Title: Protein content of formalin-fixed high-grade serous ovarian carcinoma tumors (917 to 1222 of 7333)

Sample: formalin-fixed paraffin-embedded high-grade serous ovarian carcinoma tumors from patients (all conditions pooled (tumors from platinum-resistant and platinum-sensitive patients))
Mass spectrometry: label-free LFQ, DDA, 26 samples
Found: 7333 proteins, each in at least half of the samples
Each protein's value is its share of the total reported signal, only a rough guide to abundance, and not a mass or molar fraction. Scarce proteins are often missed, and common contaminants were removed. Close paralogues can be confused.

rank	symbol	protein	share (%)
917	NCBP2AS2	Protein NCBP2AS2	0.019
918	FKBP1A	Peptidyl-prolyl cis-trans isomerase FKBP1A	0.019
919	PTK7	Inactive tyrosine-protein kinase 7	0.019
920	PNN	Pinin	0.019
921	HARS1	Histidine--tRNA ligase, cytoplasmic	0.019
922	EIF5B	Eukaryotic translation initiation factor 5B	0.019
923	NUCB1	Nucleobindin-1	0.019
924	EIF2S2	Eukaryotic translation initiation factor 2 subunit 2	0.019
925	CPNE3	Copine-3	0.019
926	DDX6	Probable ATP-dependent RNA helicase DDX6	0.019
927	PGM2	Phosphopentomutase	0.019
928	OLA1	Obg-like ATPase 1	0.019
929	RPL36	Large ribosomal subunit protein eL36	0.019
930	TWF1	Twinfilin-1	0.019
931	MYLK	Myosin light chain kinase, smooth muscle	0.019
932	CHMP4B	Charged multivesicular body protein 4b	0.019
933	ABHD11	sn-1-specific diacylglycerol lipase ABHD11	0.019
934	EIF3I	Eukaryotic translation initiation factor 3 subunit I	0.019
935	MTA2	Metastasis-associated protein MTA2	0.019
936	NID2	Nidogen-2	0.019
937	GATD3	Glutamine amidotransferase class 1 domain containing 3	0.019
938	SKP1	S-phase kinase-associated protein 1	0.019
939	ERP29	Endoplasmic reticulum resident protein 29	0.019
940	RBM4	RNA-binding protein 4	0.019
941	CNP	2',3'-cyclic-nucleotide 3'-phosphodiesterase	0.019
942	AHSA1	Activator of 90 kDa heat shock protein ATPase homolog 1	0.019
943	PSMD13	26S proteasome non-ATPase regulatory subunit 13	0.019
944	EFHD2	EF-hand domain-containing protein D2	0.019
945	LIMA1	LIM domain and actin-binding protein 1	0.018
946	STT3A	Dolichyl-diphosphooligosaccharide--protein glycosyltransferase subunit STT3A	0.018
947	SNX3	Sorting nexin-3	0.018
948	CACYBP	Calcyclin-binding protein	0.018
949	TBCA	Tubulin-specific chaperone A	0.018
950	RSL1D1	Ribosomal L1 domain-containing protein 1	0.018
951	ACO1	Cytoplasmic aconitate hydratase	0.018
952	PNP	Purine nucleoside phosphorylase	0.018
953	IPO9	Importin-9	0.018
954	ESYT2	Extended synaptotagmin-2	0.018
955	VASP	Vasodilator-stimulated phosphoprotein	0.018
956	TOMM70	Mitochondrial import receptor subunit TOM70	0.018
957	S100A10	Protein S100-A10	0.018
958	TOP2B	DNA topoisomerase 2-beta	0.018
959	ANP32B	Acidic leucine-rich nuclear phosphoprotein 32 family member B	0.018
960	RAB14	Ras-related protein Rab-14	0.018
961	CKAP5	Cytoskeleton-associated protein 5	0.018
962	HMGB3	High mobility group protein B3	0.018
963	MTCH2	Mitochondrial carrier homolog 2	0.018
964	PRKAR2A	cAMP-dependent protein kinase type II-alpha regulatory subunit	0.018
965	ABCE1	ATP-binding cassette sub-family E member 1	0.018
966	PSMB6	Proteasome subunit beta type-6	0.018
967	TRA2B	Transformer-2 protein homolog beta	0.018
968	FERMT3	Fermitin family homolog 3	0.018
969	SF3A3	Splicing factor 3A subunit 3	0.018
970	PSMB8	Proteasome subunit beta type-8	0.018
971	IRAG2	Inositol 1,4,5-triphosphate receptor associated 2	0.018
972	PSMD4	26S proteasome non-ATPase regulatory subunit 4	0.018
973	MCM2	DNA replication licensing factor MCM2	0.018
974	VDAC3	Non-selective voltage-gated ion channel VDAC3	0.018
975	EIF4G2	Eukaryotic translation initiation factor 4 gamma 2	0.018
976	MAT2A	S-adenosylmethionine synthase isoform type-2	0.018
977	PCYOX1	Prenylcysteine oxidase 1	0.018
978	NUCKS1	Nuclear ubiquitous casein and cyclin-dependent kinase substrate 1	0.018
979	PAFAH1B1	Platelet-activating factor acetylhydrolase IB subunit beta	0.017
980	SSR4	Translocon-associated protein subunit delta	0.017
981	TCEA1	Transcription elongation factor A protein 1	0.017
982	TXNL1	Thioredoxin-like protein 1	0.017
983	TPP1	Tripeptidyl-peptidase 1	0.017
984	IGLC2/IGLC3	Immunoglobulin lambda constant 2	0.017
985	EFEMP1	EGF-containing fibulin-like extracellular matrix protein 1	0.017
986	ARFGEF2	Brefeldin A-inhibited guanine nucleotide-exchange protein 2	0.017
987	MTR	Methionine synthase	0.017
988	ALDOC	Fructose-bisphosphate aldolase C	0.017
989	CORO1C	Coronin-1C	0.017
990	PABPN1	Polyadenylate-binding protein 2	0.017
991	EPB41L2	Band 4.1-like protein 2	0.017
992	CPSF6	Cleavage and polyadenylation specificity factor subunit 6	0.017
993	NCKAP1	Nck-associated protein 1	0.017
994	PSMD5	26S proteasome non-ATPase regulatory subunit 5	0.017
995	NUP210	Nuclear pore membrane glycoprotein 210	0.017
996	PSIP1	PC4 and SFRS1-interacting protein	0.017
997	IPO7	Importin-7	0.017
998	PDXDC1	Pyridoxal-dependent decarboxylase domain-containing protein 1	0.017
999	NUTF2	Nuclear transport factor 2	0.017
1000	HLA-DRA	HLA class II histocompatibility antigen, DR alpha chain	0.017
1001	SEC61A1	Protein transport protein Sec61 subunit alpha isoform 1	0.017
1002	APCS	Serum amyloid P-component	0.017
1003	FAU	Ubiquitin-like FUBI-ribosomal protein eS30 fusion protein	0.017
1004	DDX23	Probable ATP-dependent RNA helicase DDX23	0.017
1005	EEA1	Early endosome antigen 1	0.017
1006	PLG	Plasminogen	0.017
1007	MSH6	DNA mismatch repair protein Msh6	0.017
1008	HADH	Hydroxyacyl-coenzyme A dehydrogenase, mitochondrial	0.017
1009	PSMD12	26S proteasome non-ATPase regulatory subunit 12	0.017
1010	AP1B1	AP-1 complex subunit beta-1	0.017
1011	CDK1	Cyclin-dependent kinase 1	0.017
1012	AHCYL1	S-adenosylhomocysteine hydrolase-like protein 1	0.017
1013	HLA-DRB1	HLA class II histocompatibility antigen, DRB1 beta chain	0.017
1014	NANS	N-acetylneuraminate-9-phosphate synthase	0.017
1015	FDPS	Farnesyl pyrophosphate synthase	0.017
1016	AK3	GTP:AMP phosphotransferase AK3, mitochondrial	0.017
1017	RHOG	Rho-related GTP-binding protein RhoG	0.017
1018	PSPC1	Paraspeckle component 1	0.017
1019	COPG2	Coatomer subunit gamma-2	0.017
1020	MSH2	DNA mismatch repair protein Msh2	0.017
1021	SNRPD1	Small nuclear ribonucleoprotein Sm D1	0.017
1022	ADD1	Alpha-adducin	0.017
1023	SRPRB	Signal recognition particle receptor subunit beta	0.017
1024	EIF3H	Eukaryotic translation initiation factor 3 subunit H	0.017
1025	TMEM43	Transmembrane protein 43	0.017
1026	IGF2BP3	Insulin-like growth factor 2 mRNA-binding protein 3	0.017
1027	NIPSNAP1	Protein NipSnap homolog 1	0.017
1028	PKP3	Plakophilin-3	0.017
1029	RPS10	Small ribosomal subunit protein eS10	0.017
1030	RTRAF	RNA transcription, translation and transport factor protein	0.017
1031	TBL1XR1	F-box-like/WD repeat-containing protein TBL1XR1	0.017
1032	FUBP3	Far upstream element-binding protein 3	0.016
1033	MYL1	Myosin light chain 1/3, skeletal muscle isoform	0.016
1034	USP7	Ubiquitin carboxyl-terminal hydrolase 7	0.016
1035	NIT2	Omega-amidase NIT2	0.016
1036	UBQLN1	Ubiquilin-1	0.016
1037	PSMA2	Proteasome subunit alpha type-2	0.016
1038	IVD	Isovaleryl-CoA dehydrogenase, mitochondrial	0.016
1039	EDF1	Endothelial differentiation-related factor 1	0.016
1040	SCP2	Sterol carrier protein 2	0.016
1041	LAMA5	Laminin subunit alpha-5	0.016
1042	CSDE1	Cold shock domain-containing protein E1	0.016
1043	APOH	Beta-2-glycoprotein 1	0.016
1044	FEN1	Flap endonuclease 1	0.016
1045	PAK2	Serine/threonine-protein kinase PAK 2	0.016
1046	COX6C	Cytochrome c oxidase subunit 6C	0.016
1047	FKBP3	Peptidyl-prolyl cis-trans isomerase FKBP3	0.016
1048	PDAP1	28 kDa heat- and acid-stable phosphoprotein	0.016
1049	TBCB	Tubulin-folding cofactor B	0.016
1050	ATP5F1D	ATP synthase F(1) complex subunit delta, mitochondrial	0.016
1051	LARP1	La-related protein 1	0.016
1052	DCXR	L-xylulose reductase	0.016
1053	RALGAPA2	Ral GTPase-activating protein subunit alpha-2	0.016
1054	ITGAV	Integrin alpha-V	0.016
1055	PDLIM7	PDZ and LIM domain protein 7	0.016
1056	GFUS	GDP-L-fucose synthase	0.016
1057	ME2	NAD-dependent malic enzyme, mitochondrial	0.016
1058	ARHGEF2	Rho guanine nucleotide exchange factor 2	0.016
1059	PRKAR1A	cAMP-dependent protein kinase type I-alpha regulatory subunit	0.016
1060	CNOT1	CCR4-NOT transcription complex subunit 1	0.016
1061	ERO1A	ERO1-like protein alpha	0.016
1062	SH3BGRL3	SH3 domain-binding glutamic acid-rich-like protein 3	0.016
1063	NPC2	NPC intracellular cholesterol transporter 2	0.016
1064	PNPT1	Polyribonucleotide nucleotidyltransferase 1, mitochondrial	0.016
1065	COLGALT1	Procollagen galactosyltransferase 1	0.016
1066	TMX1	Thioredoxin-related transmembrane protein 1	0.016
1067	USP9X	Ubiquitin carboxyl-terminal hydrolase 9X	0.016
1068	ACADM	Medium-chain specific acyl-CoA dehydrogenase, mitochondrial	0.016
1069	FERMT2	Fermitin family homolog 2	0.016
1070	LAMB2	Laminin subunit beta-2	0.016
1071	SLC25A6	ADP/ATP translocase 3	0.016
1072	GRB2	Growth factor receptor-bound protein 2	0.016
1073	NUP205	Nuclear pore complex protein Nup205	0.016
1074	UBE2I	SUMO-conjugating enzyme UBC9	0.016
1075	TXNRD1	Thioredoxin reductase 1, cytoplasmic	0.016
1076	GSS	Glutathione synthetase	0.016
1077	NUDT21	Cleavage and polyadenylation specificity factor subunit 5	0.015
1078	MSLN	Mesothelin	0.015
1079	CNPY2	Protein canopy homolog 2	0.015
1080	RPS24	Small ribosomal subunit protein eS24	0.015
1081	FLOT1	Flotillin-1	0.015
1082	CAVIN1	Caveolae-associated protein 1	0.015
1083	CSNK2A1/CSNK2A3	Casein kinase II subunit alpha	0.015
1084	PSMD6	26S proteasome non-ATPase regulatory subunit 6	0.015
1085	TJP1	Tight junction protein 1	0.015
1086	SORD	Sorbitol dehydrogenase	0.015
1087	TAPBP	Tapasin	0.015
1088	XRN2	5'-3' exoribonuclease 2	0.015
1089	TP53BP1	TP53-binding protein 1	0.015
1090	PDCD5	Programmed cell death protein 5	0.015
1091	CPT2	Carnitine O-palmitoyltransferase 2, mitochondrial	0.015
1092	DES	Desmin	0.015
1093	SRP68	Signal recognition particle subunit SRP68	0.015
1094	A1BG	Alpha-1B-glycoprotein	0.015
1095	STAU1	Double-stranded RNA-binding protein Staufen homolog 1	0.015
1096	ETF1	Eukaryotic peptide chain release factor subunit 1	0.015
1097	PTGR1	Prostaglandin reductase 1	0.015
1098	GLRX3	Glutaredoxin-3	0.015
1099	APEH	Acylamino-acid-releasing enzyme	0.015
1100	IGKV2-40/IGKV2D-40	Immunoglobulin kappa variable 2-40	0.015
1101	CTSZ	Cathepsin Z	0.015
1102	PCMT1	Protein-L-isoaspartate(D-aspartate) O-methyltransferase	0.015
1103	PEA15	Astrocytic phosphoprotein PEA-15	0.015
1104	SNRPF	Small nuclear ribonucleoprotein F	0.015
1105	VAPB	Vesicle-associated membrane protein-associated protein B/C	0.015
1106	PDCD4	Programmed cell death protein 4	0.015
1107	SRP72	Signal recognition particle subunit SRP72	0.015
1108	ANKLE2	Ankyrin repeat and LEM domain-containing protein 2	0.015
1109	F2	Prothrombin	0.015
1110	TNS1	Tensin-1	0.015
1111	SQOR	Sulfide:quinone oxidoreductase, mitochondrial	0.015
1112	C4BPA	C4b-binding protein alpha chain	0.015
1113	SFXN3	Sideroflexin-3	0.015
1114	DIAPH1	Protein diaphanous homolog 1	0.015
1115	DSG2	Desmoglein-2	0.015
1116	MAGOHB	Protein mago nashi homolog 2	0.015
1117	BPNT1	3'(2'),5'-bisphosphate nucleotidase 1	0.015
1118	SAP18	Histone deacetylase complex subunit SAP18	0.015
1119	CHCHD2/CHCHD2P9	Coiled-coil-helix-coiled-coil-helix domain-containing protein 2	0.015
1120	SNX1	Sorting nexin-1	0.015
1121	PSMB7	Proteasome subunit beta type-7	0.015
1122	RPL36A	Large ribosomal subunit protein eL42	0.015
1123	FARSA	Phenylalanine--tRNA ligase alpha subunit	0.015
1124	AHSG	Alpha-2-HS-glycoprotein	0.015
1125	SRSF9	Serine/arginine-rich splicing factor 9	0.015
1126	HIBCH	3-hydroxyisobutyryl-CoA hydrolase, mitochondrial	0.015
1127	CHTOP	Chromatin target of PRMT1 protein	0.015
1128	SUCLA2	Succinate--CoA ligase [ADP-forming] subunit beta, mitochondrial	0.014
1129	EMD	Emerin	0.014
1130	ORM1	Alpha-1-acid glycoprotein 1	0.014
1131	FKBP9	Peptidyl-prolyl cis-trans isomerase FKBP9	0.014
1132	RAD50	DNA repair protein RAD50	0.014
1133	COL18A1	Collagen alpha-1(XVIII) chain	0.014
1134	AIMP1	Aminoacyl tRNA synthase complex-interacting multifunctional protein 1	0.014
1135	ASMTL	Probable bifunctional dTTP/UTP pyrophosphatase/methyltransferase protein	0.014
1136	AP3B1	AP-3 complex subunit beta-1	0.014
1137	TBL2	Transducin beta-like protein 2	0.014
1138	ACTL6A	Actin-like protein 6A	0.014
1139	COPS4	COP9 signalosome complex subunit 4	0.014
1140	LTBP2	Latent-transforming growth factor beta-binding protein 2	0.014
1141	SCRN1	Secernin-1	0.014
1142	MYO1D	Unconventional myosin-Id	0.014
1143	SNCG	Gamma-synuclein	0.014
1144	EIF3G	Eukaryotic translation initiation factor 3 subunit G	0.014
1145	NOLC1	Nucleolar and coiled-body phosphoprotein 1	0.014
1146	CPT1A	Carnitine O-palmitoyltransferase 1, liver isoform	0.014
1147	PCK2	Phosphoenolpyruvate carboxykinase [GTP], mitochondrial	0.014
1148	SAR1A	Small COPII coat GTPase SAR1A	0.014
1149	LYPLA2	Acyl-protein thioesterase 2	0.014
1150	YBX3	Y-box-binding protein 3	0.014
1151	SCFD1	Sec1 family domain-containing protein 1	0.014
1152	COL4A1	Collagen alpha-1(IV) chain	0.014
1153	DYNC1I2	Cytoplasmic dynein 1 intermediate chain 2	0.014
1154	DNAJA1	DnaJ homolog subfamily A member 1	0.014
1155	HLA-B	HLA class I histocompatibility antigen, B alpha chain	0.014
1156	PRRC2C	Protein PRRC2C	0.014
1157	APOL2	Apolipoprotein L2	0.014
1158	ELOB	Elongin-B	0.014
1159	KNG1	Kininogen-1	0.014
1160	ITGB2	Integrin beta-2	0.014
1161	IDH3A	Isocitrate dehydrogenase [NAD] subunit alpha, mitochondrial	0.014
1162	LMCD1	LIM and cysteine-rich domains protein 1	0.014
1163	CNN1	Calponin-1	0.014
1164	EIF2AK2	Interferon-induced, double-stranded RNA-activated protein kinase	0.014
1165	LTF	Lactotransferrin	0.014
1166	CD74	HLA class II histocompatibility antigen gamma chain	0.014
1167	GORASP2	Golgi reassembly-stacking protein 2	0.014
1168	HIBADH	3-hydroxyisobutyrate dehydrogenase, mitochondrial	0.014
1169	XPO7	Exportin-7	0.014
1170	COPE	Coatomer subunit epsilon	0.014
1171	P3H1	Prolyl 3-hydroxylase 1	0.014
1172	DIABLO	Diablo IAP-binding mitochondrial protein	0.014
1173	RBM10	RNA-binding protein 10	0.014
1174	PLAA	Phospholipase A-2-activating protein	0.014
1175	DNAJB1	DnaJ homolog subfamily B member 1	0.014
1176	JPT2	Jupiter microtubule associated homolog 2	0.014
1177	XPNPEP1	Xaa-Pro aminopeptidase 1	0.014
1178	MEX3D	RNA-binding protein MEX3D	0.014
1179	MYBBP1A	Myb-binding protein 1A	0.014
1180	ACP1	Low molecular weight phosphotyrosine protein phosphatase	0.014
1181	SEC13	Protein SEC13 homolog	0.014
1182	HNRNPH2	Heterogeneous nuclear ribonucleoprotein H2	0.014
1183	TKFC	Triokinase/FMN cyclase	0.014
1184	PGAP1	GPI inositol-deacylase	0.014
1185	PMPCB	Mitochondrial-processing peptidase subunit beta	0.014
1186	ZC3HAV1	Zinc finger CCCH-type antiviral protein 1	0.014
1187	PXDN	Peroxidasin homolog	0.014
1188	ITPA	Inosine triphosphate pyrophosphatase	0.014
1189	NSUN2	RNA cytosine C(5)-methyltransferase NSUN2	0.014
1190	PCBD1	Pterin-4-alpha-carbinolamine dehydratase	0.014
1191	RPS27	Small ribosomal subunit protein eS27	0.014
1192	ABCF1	ATP-binding cassette sub-family F member 1	0.014
1193	NUP98	Nuclear pore complex protein Nup98-Nup96	0.014
1194	APOA2	Apolipoprotein A-II	0.014
1195	GFM1	Elongation factor G, mitochondrial	0.014
1196	H2AC21	Histone H2A type 2-B	0.014
1197	NUP155	Nuclear pore complex protein Nup155	0.013
1198	CAST	Calpastatin	0.013
1199	PTPN6	Tyrosine-protein phosphatase non-receptor type 6	0.013
1200	PCNP	PEST proteolytic signal-containing nuclear protein	0.013
1201	CCAR1	Cell division cycle and apoptosis regulator protein 1	0.013
1202	PEPD	Xaa-Pro dipeptidase	0.013
1203	TTLL12	Tubulin--tyrosine ligase-like protein 12	0.013
1204	ELOC	Elongin-C	0.013
1205	TPD52	Tumor protein D52	0.013
1206	ERGIC1	Endoplasmic reticulum-Golgi intermediate compartment protein 1	0.013
1207	MAT2B	Methionine adenosyltransferase 2 subunit beta	0.013
1208	TMEM109	Voltage-gated monoatomic cation channel TMEM109	0.013
1209	PICALM	Phosphatidylinositol-binding clathrin assembly protein	0.013
1210	BASP1	Brain acid soluble protein 1	0.013
1211	DNAJC8	DnaJ homolog subfamily C member 8	0.013
1212	TWF2	Twinfilin-2	0.013
1213	CBX5	Chromobox protein homolog 5	0.013
1214	ATXN2L	Ataxin-2-like protein	0.013
1215	SEC23B	Protein transport protein Sec23B	0.013
1216	APOA4	Apolipoprotein A-IV	0.013
1217	SNRPB/SNRPN	Small nuclear ribonucleoprotein-associated proteins B and B'	0.013
1218	NIPSNAP2	Protein NipSnap homolog 2	0.013
1219	CAPS	Calcyphosin	0.013
1220	UTRN	Utrophin	0.013
1221	UFM1	Ubiquitin-fold modifier 1	0.013
1222	CDH1	Cadherin-1	0.013